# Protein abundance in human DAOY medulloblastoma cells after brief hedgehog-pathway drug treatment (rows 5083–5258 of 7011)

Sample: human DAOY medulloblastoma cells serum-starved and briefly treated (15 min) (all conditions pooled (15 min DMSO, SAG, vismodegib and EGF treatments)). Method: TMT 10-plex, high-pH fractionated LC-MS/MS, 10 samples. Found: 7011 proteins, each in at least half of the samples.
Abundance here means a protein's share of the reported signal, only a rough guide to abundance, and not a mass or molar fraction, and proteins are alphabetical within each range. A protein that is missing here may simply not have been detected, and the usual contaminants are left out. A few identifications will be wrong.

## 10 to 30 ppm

| symbol | accession | description |
| --- | --- | --- |
| ABHD4 | Q8TB40 | (Lyso)-N-acylphosphatidylethanolamine lipase |
| ACAD11 | Q709F0 | Acyl-CoA dehydrogenase family member 11 |
| ADGRL2 | O95490 | Adhesion G protein-coupled receptor L2 |
| AGO2 | Q9UKV8 | Protein argonaute-2 |
| ANAPC16 | Q96DE5 | Anaphase-promoting complex subunit 16 |
| ANAPC4 | Q9UJX5 | Anaphase-promoting complex subunit 4 |
| AP4B1 | Q9Y6B7 | AP-4 complex subunit beta-1 |
| APIP | Q96GX9 | Methylthioribulose-1-phosphate dehydratase |
| ARHGEF5 | Q12774 | Rho guanine nucleotide exchange factor 5 |
| ARL6IP4 | Q66PJ3 | ADP-ribosylation factor-like protein 6-interacting protein 4 |
| ARVCF | O00192 | Splicing regulator ARVCF |
| ASPM | Q8IZT6 | Abnormal spindle-like microcephaly-associated protein |
| ATP11B | Q9Y2G3 | Phospholipid-transporting ATPase IF |
| ATPAF1 | Q5TC12 | ATP synthase mitochondrial F1 complex assembly factor 1 |
| ATRAID | Q6UW56 | All-trans retinoic acid-induced differentiation factor |
| B3GLCT | Q6Y288 | Beta-1,3-glucosyltransferase |
| BANP | Q8N9N5 | Protein BANP |
| BCKDK | O14874 | Branched-chain alpha-ketoacid dehydrogenase kinase |
| BCL2L1 | Q07817 | Bcl-2-like protein 1 |
| BIRC5 | O15392 | Baculoviral IAP repeat-containing protein 5 |
| BTBD2 | Q9BX70 | BTB/POZ domain-containing protein 2 |
| C2CD2 | Q9Y426 | C2 domain-containing protein 2 |
| C2orf49 | Q9BVC5 | Ashwin |
| C3orf38 | Q5JPI3 | Uncharacterized protein C3orf38 |
| C6orf120 | Q7Z4R8 | UPF0669 protein C6orf120 |
| C8orf82 | Q6P1X6 | UPF0598 protein C8orf82 |
| CACUL1 | Q86Y37 | CDK2-associated and cullin domain-containing protein 1 |
| CDC42EP3 | Q9UKI2 | Cdc42 effector protein 3 |
| CDK16 | Q00536 | Cyclin-dependent kinase 16 |
| CDK19 | Q9BWU1 | Cyclin-dependent kinase 19 |
| CGAS | Q8N884 | Cyclic GMP-AMP synthase |
| CHAC2 | Q8WUX2 | Glutathione-specific gamma-glutamylcyclotransferase 2 |
| CIAO2B | Q9Y3D0 | Cytosolic iron-sulfur assembly component 2B |
| CLCN3 | P51790 | H(+)/Cl(-) exchange transporter 3 |
| CLMN | Q96JQ2 | Calmin |
| CMC1 | Q7Z7K0 | COX assembly mitochondrial protein homolog |
| CMC4 | P56277 | Cx9C motif-containing protein 4 |
| COL4A1 | P02462 | Collagen alpha-1(IV) chain |
| CRTC1 | Q6UUV9 | CREB-regulated transcription coactivator 1 |
| CRTC2 | Q53ET0 | CREB-regulated transcription coactivator 2 |
| CXXC1 | Q9P0U4 | CXXC-type zinc finger protein 1 |
| CYP4X1 | Q8N118 | Cytochrome P450 4X1 |
| DAB2 | P98082 | Disabled homolog 2 |
| DDX31 | Q9H8H2 | ATP-dependent DNA helicase DDX31 |
| DFFB | O76075 | DNA fragmentation factor subunit beta |
| DGCR8 | Q8WYQ5 | Microprocessor complex subunit DGCR8 |
| DNAJC25 | Q9H1X3 | DnaJ homolog subfamily C member 25 |
| DOCK11 | Q5JSL3 | Dedicator of cytokinesis protein 11 |
| DVL1 | O14640 | Segment polarity protein dishevelled homolog DVL-1 |
| EFCAB14 | O75071 | EF-hand calcium-binding domain-containing protein 14 |
| ENPP1 | P22413 | Ectonucleotide pyrophosphatase/phosphodiesterase family member 1 |
| EP300 | Q09472 | Histone acetyltransferase p300 |
| EYA4 | O95677 | Protein phosphatase EYA4 |
| FAM118B | Q9BPY3 | Protein FAM118B |
| FAM234A | Q9H0X4 | Protein FAM234A |
| FANCD2 | Q9BXW9 | Fanconi anemia group D2 protein |
| FBXL12 | Q9NXK8 | F-box/LRR-repeat protein 12 |
| FBXO45 | P0C2W1 | F-box/SPRY domain-containing protein 1 |
| FERMT1 | Q9BQL6 | Fermitin family homolog 1 |
| FNDC3B | Q53EP0 | Fibronectin type III domain-containing protein 3B |
| FOXP2 | O15409 | Forkhead box protein P2 |
| GALC | P54803 | Galactocerebrosidase |
| GOLT1B | Q9Y3E0 | Vesicle transport protein GOT1B |
| GPATCH2 | Q9NW75 | G patch domain-containing protein 2 |
| GRN | P28799 | Progranulin |
| GSK3B | P49841 | Glycogen synthase kinase-3 beta |
| GTF2A1 | P52655 | Transcription initiation factor IIA subunit 1 |
| HACL1 | Q9UJ83 | 2-hydroxyacyl-CoA lyase 1 |
| HDHD3 | Q9BSH5 | Haloacid dehalogenase-like hydrolase domain-containing protein 3 |
| HEATR6 | Q6AI08 | HEAT repeat-containing protein 6 |
| HERC2 | O95714 | E3 ubiquitin-protein ligase HERC2 |
| IFI44 | Q8TCB0 | Interferon-induced protein 44 |
| ISCA2 | Q86U28 | Iron-sulfur cluster assembly 2 homolog, mitochondrial |
| KCNAB2 | Q13303 | Voltage-gated potassium channel subunit beta-2 |
| KEAP1 | Q14145 | Kelch-like ECH-associated protein 1 |
| LDLRAP1 | Q5SW96 | Low density lipoprotein receptor adapter protein 1 |
| MACO1 | Q8N5G2 | Macoilin |
| MAP2K5 | Q13163 | Dual specificity mitogen-activated protein kinase kinase 5 |
| MAPK7 | Q13164 | Mitogen-activated protein kinase 7 |
| MED12 | Q93074 | Mediator of RNA polymerase II transcription subunit 12 |
| MED13 | Q9UHV7 | Mediator of RNA polymerase II transcription subunit 13 |
| MIEF2 | Q96C03 | Mitochondrial dynamics protein MID49 |
| MIS18A | Q9NYP9 | Protein Mis18-alpha |
| MKLN1 | Q9UL63 | Muskelin |
| MSI1 | O43347 | RNA-binding protein Musashi homolog 1 |
| MTCL2 | O94964 | Microtubule cross-linking factor 2 |
| MTMR1 | Q13613 | Phosphatidylinositol-3-phosphate phosphatase MTMR1 |
| MTMR12 | Q9C0I1 | Myotubularin-related protein 12 |
| MYH11 | P35749 | Myosin-11 |
| NAB1 | Q13506 | NGFI-A-binding protein 1 |
| NAXD | Q8IW45 | ATP-dependent (S)-NAD(P)H-hydrate dehydratase |
| NDUFB3 | O43676 | NADH dehydrogenase [ubiquinone] 1 beta subcomplex subunit 3 |
| NFAT5 | O94916 | Nuclear factor of activated T-cells 5 |
| NFIX | Q14938 | Nuclear factor 1 X-type |
| NSD3 | Q9BZ95 | Histone-lysine N-methyltransferase NSD3 |
| NUP42 | O15504 | Nucleoporin NUP42 |
| NVL | O15381 | Nuclear valosin-containing protein-like |
| OBI1 | Q5W0B1 | ORC ubiquitin ligase 1 |
| PALM | O75781 | Paralemmin-1 |
| PARP10 | Q53GL7 | Protein mono-ADP-ribosyltransferase PARP10 |
| PDXP | Q96GD0 | Chronophin |
| PGAP4 | Q9BRR3 | GPI-N-acetylgalactosamine transferase PGAP4 |
| PHYH | O14832 | Phytanoyl-CoA dioxygenase, peroxisomal |
| PHYKPL | Q8IUZ5 | 5-phosphohydroxy-L-lysine phospho-lyase |
| PNKD | Q8N490 | Probable thioesterase PNKD |
| POLR2H | P52434 | DNA-directed RNA polymerases I, II, and III subunit RPABC3 |
| POLR3D | P05423 | DNA-directed RNA polymerase III subunit RPC4 |
| PPL | O60437 | Periplakin |
| PPP6R1 | Q9UPN7 | Serine/threonine-protein phosphatase 6 regulatory subunit 1 |
| PRDM2 | Q13029 | PR domain zinc finger protein 2 |
| PRKCZ | Q05513 | Protein kinase C zeta type |
| PRMT9 | Q6P2P2 | Protein arginine N-methyltransferase 9 |
| PSD3 | Q9NYI0 | PH and SEC7 domain-containing protein 3 |
| PTDSS2 | Q9BVG9 | Phosphatidylserine synthase 2 |
| PYGO2 | Q9BRQ0 | Pygopus homolog 2 |
| Q6ZMK1 | Q6ZMK1 |  |
| RAB12 | Q6IQ22 | Ras-related protein Rab-12 |
| RAB15 | P59190 | Ras-related protein Rab-15 |
| RABEPK | Q7Z6M1 | Rab9 effector protein with kelch motifs |
| RAD54L2 | Q9Y4B4 | Helicase ARIP4 |
| RAP2C | Q9Y3L5 | Ras-related protein Rap-2c |
| RB1CC1 | Q8TDY2 | RB1-inducible coiled-coil protein 1 |
| RBPMS | Q93062 | RNA-binding protein with multiple splicing |
| RELB | Q01201 | Transcription factor RelB |
| RHBDD2 | Q6NTF9 | Rhomboid domain-containing protein 2 |
| RIPK2 | O43353 | Receptor-interacting serine/threonine-protein kinase 2 |
| RNF121 | Q9H920 | E3 ubiquitin ligase RNF121 |
| RNF13 | O43567 | E3 ubiquitin-protein ligase RNF13 |
| RP2 | O75695 | Protein XRP2 |
| RTN1 | Q16799 | Reticulon-1 |
| SCARF2 | Q96GP6 | Scavenger receptor class F member 2 |
| SDC4 | P31431 | Syndecan-4 |
| SELENOF | O60613 | Selenoprotein F |
| SIK3 | Q9Y2K2 | Serine/threonine-protein kinase SIK3 |
| SIX5 | Q8N196 | Homeobox protein SIX5 |
| SLC33A1 | O00400 | Acetyl-coenzyme A transporter 1 |
| SLC67A1 | Q96BI1 | Solute carrier family 67 member A1 |
| SMAD5 | Q99717 | Mothers against decapentaplegic homolog 5 |
| SMPDL3B | Q92485 | Acid sphingomyelinase-like phosphodiesterase 3b |
| SNRNP35 | Q16560 | U11/U12 small nuclear ribonucleoprotein 35 kDa protein |
| SNX17 | Q15036 | Sorting nexin-17 |
| SOX4 | Q06945 | Transcription factor SOX-4 |
| STARD10 | Q9Y365 | START domain-containing protein 10 |
| STARD3 | Q14849 | StAR-related lipid transfer protein 3 |
| STAT5B | P51692 | Signal transducer and activator of transcription 5B |
| SYDE1 | Q6ZW31 | Rho GTPase-activating protein SYDE1 |
| SYNE1 | Q8NF91 | Nesprin-1 |
| TANC1 | Q9C0D5 | Protein TANC1 |
| TANK | Q92844 | TRAF family member-associated NF-kappa-B activator |
| TAOK2 | Q9UL54 | Serine/threonine-protein kinase TAO2 |
| TASOR2 | Q5VWN6 | Protein TASOR 2 |
| TECPR2 | O15040 | Tectonin beta-propeller repeat-containing protein 2 |
| TIMP1 | P01033 | Metalloproteinase inhibitor 1 |
| TMEM65 | Q6PI78 | Transmembrane protein 65 |
| TNFRSF8 | P28908 | Tumor necrosis factor receptor superfamily member 8 |
| TOMM22 | Q9NS69 | Mitochondrial import receptor subunit TOM22 homolog |
| TRAPPC6B | Q86SZ2 | Trafficking protein particle complex subunit 6B |
| TRIM2 | Q9C040 | Tripartite motif-containing protein 2 |
| TRIM5 | Q9C035 | Tripartite motif-containing protein 5 |
| TTC21B | Q7Z4L5 | Tetratricopeptide repeat protein 21B |
| TYK2 | P29597 | Non-receptor tyrosine-protein kinase TYK2 |
| UBE2F | Q969M7 | NEDD8-conjugating enzyme UBE2F |
| UBE2Q1 | Q7Z7E8 | Ubiquitin-conjugating enzyme E2 Q1 |
| UCKL1 | Q9NWZ5 | Uridine-cytidine kinase-like 1 |
| UEVLD | Q8IX04 | Ubiquitin-conjugating enzyme E2 variant 3 |
| URGCP | Q8TCY9 | Up-regulator of cell proliferation |
| USP30 | Q70CQ3 | Ubiquitin carboxyl-terminal hydrolase 30 |
| USP34 | Q70CQ2 | Ubiquitin carboxyl-terminal hydrolase 34 |
| VCAM1 | P19320 | Vascular cell adhesion protein 1 |
| VEZF1 | Q14119 | Vascular endothelial zinc finger 1 |
| WRAP73 | Q9P2S5 | WD repeat-containing protein WRAP73 |
| XPC | Q01831 | DNA repair protein complementing XP-C cells |
| ZC3H7A | Q8IWR0 | Zinc finger CCCH domain-containing protein 7A |
| ZGPAT | Q8N5A5 | Zinc finger CCCH-type with G patch domain-containing protein |
| ZMYND11 | Q15326 | Zinc finger MYND domain-containing protein 11 |
| ZNF462 | Q96JM2 | Zinc finger protein 462 |